Title: Eomesodermin homolog (Eomes) in Mus musculus

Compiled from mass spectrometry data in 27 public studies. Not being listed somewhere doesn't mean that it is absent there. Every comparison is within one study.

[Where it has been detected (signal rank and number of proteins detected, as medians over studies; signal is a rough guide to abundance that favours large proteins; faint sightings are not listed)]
cytotoxic T cells — rank 2200 of 6600 (3 studies, 2000 to 3800)
blastocyst — rank 2100 of 4300 (2 studies, 1600 to 2500)
embryonic cerebral cortex — rank 2800 of 6200 (2 studies, 2100 to 3400)
natural killer cells — rank 2400 of 4600 (2 studies, 2300 to 2500)
neocortex — rank 2800 of 5100 (1 study)
CD8+ T cells — rank 3500 of 6700 (6 studies, 2600 to 4100)
CD4+ T cells — rank 4900 of 7100 (1 study)

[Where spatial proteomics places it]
nucleus, including nuclear pore complex — cortical neurons

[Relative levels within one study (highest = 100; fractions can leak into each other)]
fractions of neural stem cells: nucleus 100, whole 46, cytosol 28

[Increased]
blastocyst vs full-grown oocyte, in blastocysts from C57BL/6J female x PWK/PhJ male mice, cultured in vitro from 8-cell embryos vs full-grown oocytes of C57BL/6J female mice: quantified only in Blastocyst (n=2)
FOXK1 overexpression vs empty vector, both activated with CD3/CD28 for 24 h, in primary CD4+ T cells from mice transduced with a Foxk1 vector vs primary CD4+ T cells from mice transduced with an empty vector: 2.3× (n=4)
FOXK1 overexpression vs empty vector, both activated with CD3/CD28 for 48 h, in primary CD4+ T cells from mice transduced with a Foxk1 vector vs primary CD4+ T cells from mice transduced with an empty vector: 1.7× (n=4)
CD3/CD28 activation for 24 h vs non-stimulated, empty vector, in primary CD4+ T cells from mice transduced with an empty vector: quantified only in Control 24 h (n=4)
CD3/CD28 activation for 48 h vs non-stimulated, empty vector, in primary CD4+ T cells from mice transduced with an empty vector: quantified only in Control 48 h (n=4)
Dot1l knockout vs wild type, in mouse CD8 T cells activated and expanded in culture for 8 days: 1.5× (n=4)
Ant2 knockout vs wild type, in CD8 T cells from spleen of mice: quantified only in Ant2 knockout (n=5)
CD3/CD28 stimulation for 48 h vs not stimulated, Foxk1 knockout, in CD8+ T cells from wild-type mice: 2.4× (n=4)
72 h vs 0 h, in mouse embryonic stem cell-derived gastruloids: quantified only in 72 h (n=3)

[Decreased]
mTOR inhibitor (5 days) vs normal E4.5, in single pre-implantation mouse embryos: 2× (n=4)
L-carnitine vs none, both under mTOR inhibitor for 2 days, in single pre-implantation mouse embryos: 2.2× (n=5)
FOXO inhibitor vs none, both under mTOR inhibitor for 2 days, in single pre-implantation mouse embryos: 2.4× (n=5)
FOXO inhibitor vs none, both under mTOR inhibitor for 5 days, in single pre-implantation mouse embryos: 2.8× (n=4)
PD184352 (2 uM) vs no inhibitor, both GP33-stimulated for 24 h, in CD8 T cells sorted from lymph nodes of P14 TCR-transgenic mice after in vitro peptide stimulation: 6.4× (n=3)
Usp30 knockout vs wild type, IL-2 maintained, in in vitro activated cytotoxic T lymphocytes from mouse, maintained in IL-2: 3.1× (n=4)
Usp30 knockout vs wild type, both restimulated with anti-CD3 for 4.5 h, in in vitro activated cytotoxic T lymphocytes from mouse, maintained in IL-2: 2× (n=4)
cycloheximide vs none, during 4.5 h anti-CD3 restimulation, Usp30 knockout, in in vitro activated cytotoxic T lymphocytes from mouse, maintained in IL-2: 2.3× (n=4)

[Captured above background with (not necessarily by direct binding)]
EED pull-down from wild-type vs Eed knockout cells, in anti-EED pull-downs from mouse trophoblast stem cells: 2.5× (n=3)
KLF5 antibody pull-down vs IgG control, in anti-KLF5 and control IgG immunoprecipitations from mouse trophoblast stem cells: quantified only in TSC KLF5 (n=3)

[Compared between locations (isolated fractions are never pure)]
nucleus vs whole cell input, in mouse neural stem cells: 2.2× higher (n=4)
nucleus vs cytosol, in mouse neural stem cells: 3.6× higher (n=4)
exosomes vs parental cell lysate, in Mus musculus T-cell blasts: 4.7× higher (n=3)

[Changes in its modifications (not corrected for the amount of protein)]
S117 phosphorylation (O54839): HBSS starvation (1 h) vs fed DMEM, in ULK1-re-expressing cells, in ULK1/ULK2 double knockout mouse embryonic fibroblasts: 2.7× lower (n=5)
S617 phosphorylation (O54839): HBSS starvation (1 h) vs fed DMEM, in ULK1-re-expressing cells, in ULK1/ULK2 double knockout mouse embryonic fibroblasts: 3.1× lower (n=5)